Prp19 – Pre-mRNA-processing factor 19, Drosophila melanogaster

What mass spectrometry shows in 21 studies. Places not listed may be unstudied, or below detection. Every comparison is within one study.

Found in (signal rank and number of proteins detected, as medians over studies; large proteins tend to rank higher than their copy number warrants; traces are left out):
  prepupa: rank 310 of 6900 (1 study)
  S2R+ cells: rank 420 of 4200 (1 study)
  S2 cells: rank 440 of 1400 (1 study)
  S2 cells (Drosophila melanogaster with Cricket paralysis virus): rank 440 of 1400 (1 study)
  embryo: rank 500 of 1600 (1 study)
  larva: rank 1300 of 5100 (2 studies, 760 to 1900)
  head: rank 1500 of 5300 (3 studies, 1100 to 1700)
  testis: rank 2000 of 5700 (1 study)
  midgut: rank 1400 of 2400 (1 study)
  whole body: rank 2000 of 4900 (2 studies, 1300 to 2700)
  flight muscle: rank 1400 of 2200 (1 study)

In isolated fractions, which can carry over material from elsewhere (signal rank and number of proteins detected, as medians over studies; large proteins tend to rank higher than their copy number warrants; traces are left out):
  embryo, nucleus: rank 100 of 3600 (1 study)
  Kc167 cells, nucleus: rank 200 of 3600 (1 study)
  L2-4 cells, chromatin: rank 260 of 3400 (1 study)
  embryo, nuclear matrix: rank 200 of 1300 (1 study)
  L2-4 cells, final pellet: rank 450 of 3300 (1 study)
  S2 cells, lipid droplets: rank 520 of 4100 (1 study)
  L2-4 cells, soluble nuclear extract: rank 610 of 3800 (1 study)
  L2-4 cells, membranes: rank 940 of 3900 (1 study)
  L2-4 cells, cytoplasm: rank 970 of 3300 (1 study)

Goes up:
  dissected guts of adult male Drosophila melanogaster; P. entomophila infection (6 h) vs uninfected: 2.1× (n=5)
  dissected guts of adult male Drosophila melanogaster; P. entomophila infection (16 h) vs uninfected: 2.3× (n=5)
  dissected guts of adult female Drosophila melanogaster; P. entomophila infection (16 h) vs uninfected: 3.9× (n=5)

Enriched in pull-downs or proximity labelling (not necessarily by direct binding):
  oligo-dT polyA+ RNA pull-downs from Drosophila S2 cells; formaldehyde crosslinked vs non-crosslinked: quantified only in FA (n=3)
  anti-HA pull-downs from wing imaginal discs of third-instar Drosophila melanogaster larvae; SmD3::HA pull-down vs no-tag control: 14× (n=4)

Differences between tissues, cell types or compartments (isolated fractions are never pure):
  Drosophila melanogaster; jump muscle vs flight muscle: 1.3× lower (n=2)